**Urine small molecules of male Swiss Webster mice colonized with a five-member defined gut community**

Germ-free adult male Swiss Webster mice were colonized for four weeks with five human gut bacteria: Bacteroides thetaiotaomicron, Edwardsiella tarda, Collinsella aerofaciens, Eubacterium rectale and Parabacteroides distasonis. This community lacks Clostridium sporogenes, a member known for reductive aromatic amino acid metabolism and included in the larger six-member version. Urine metabolites were matched to authentic standards on reversed-phase chromatography in positive ion mode.

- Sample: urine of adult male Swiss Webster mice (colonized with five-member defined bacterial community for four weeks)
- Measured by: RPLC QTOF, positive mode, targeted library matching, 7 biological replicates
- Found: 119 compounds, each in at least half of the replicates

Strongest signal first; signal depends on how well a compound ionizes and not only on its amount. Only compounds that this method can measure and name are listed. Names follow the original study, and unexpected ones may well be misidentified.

1. Creatinine
2. Isovalerylglycine
3. Phenylacetylglycine
4. Creatine
5. Hexanoylglycine
6. Betaine
7. Choline
8. Methionine
9. Leucine or Norleucine
10. Carnitine
11. Xanthurenic acid
12. Guanidinoacetic acid
13. Pyroglutamic acid
14. Nicotinamide
15. Pantothenic acid
16. Taurine
17. Allantoin
18. Trigonelline
19. N-Acetylglutamine
20. N-Acetylleucine
21. Kynurenic acid
22. 1-Methylnicotinamide
23. 4-Guanidinobutanoic acid
24. 2-Methylbutyrylglycine
25. N6,N6,N6-Trimethyllysine
26. 5'-Methylthioadenosine
27. Phenylalanine
28. Glutamine
29. Sphinganine
30. Adenosine
31. Tyrosine
32. 4-Acetamidobutanoic acid
33. MG 14:0
34. Indolelactic acid
35. N,N-Dimethylglycine
36. N-Acetyllysine
37. Dihydrouracil
38. N-Acetylmethionine
39. Urocanic acid
40. N-Acetylglutamic acid
41. Phenylacetic acid
42. 1-Methylguanidine
43. Syringic acid
44. Tiglylglycine
45. 3-Aminosalicylic acid
46. 3-Methylhistidine
47. Methyl indole-3-acetate
48. 3-Methylhistamine
49. Citric acid
50. 5-Hydroxytryptophan
51. Hydroxyadipic acid or 3-Hydroxy-3-methylglutaric acid
52. 4-Hydroxybenzaldehyde
53. Propionylglycine
54. Suberic acid
55. Uracil
56. Arginine
57. 2-Methylhippuric acid
58. Homovanillic acid
59. Lumichrome
60. Tryptophan
61. 5-Hydroxymethyl-2-furancarboxylic acid
62. 4-Pyridoxic acid
63. 2-Hydroxyphenylacetic acid
64. Levulinic acid
65. Mevalonolactone
66. 5-Hydroxyindole
67. Hexose phosphate
68. Hydroxyphenyllactic acid
69. 2-Methylglutaric acid
70. 5-Aminopentanoic acid or Valine
71. 2-(4-Hydroxyphenyl)propionic acid
72. Ferulic acid
73. 1-Aminocyclopropane-1-carboxylic acid
74. Adipic acid
75. Alanine or Beta-Alanine or Sarcosine
76. Cytosine
77. Acetylcarnitine
78. Asparagine
79. Glycerophosphocholine
80. 4-Aminophenol
81. Cadaverine
82. Spermidine
83. 5,6-Dihydrothymine
84. 1,6-Anhydroglucose
85. 4-Methylcatechol
86. Cystine
87. Carnosine
88. 4-Hydroxyphenylacetic acid
89. 3-Hydroxy-2-methyl-4-pyrone
90. Lysine
91. CAR 3:0
92. 3-Methylglutaconic acid
93. Azelaic acid
94. Suberylglycine
95. Pyrogallol
96. 3-Phenylpropionylglycine
97. Imidazoleacetic acid
98. Uridine
99. 4-Hydroxybenzoic acid
100. Indoxyl glucuronide
101. N-Acetylputrescine
102. Cystathionine
103. N-Acetylaspartic acid
104. N-Acetylneuraminic acid
105. Octanoylglycine
106. Deoxycarnitine
107. Ophthalmic acid
108. Succinic acid
109. AICAR
110. Serine
111. Hexosamine
112. Agmatine
113. Nicotinuric acid
114. Hypotaurine
115. 2-Hydroxypyridine
116. cAMP
117. Guanosine
118. Erythritol or Threitol
119. O-Acetylserine

Creatinine and acylglycines (isovalerylglycine, phenylacetylglycine, hexanoylglycine) dominate.